Cavia porcellus Pribosyltran_N domain-containing protein (PRPS2)

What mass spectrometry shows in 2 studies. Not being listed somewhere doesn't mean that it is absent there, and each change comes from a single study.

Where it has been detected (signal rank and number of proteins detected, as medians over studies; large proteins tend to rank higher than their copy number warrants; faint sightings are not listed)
- cochlea — no. 710 of 1300 (1 study)
- choroid — no. 3900 of 6700 (1 study)
- retina — no. 4600 of 6600 (1 study)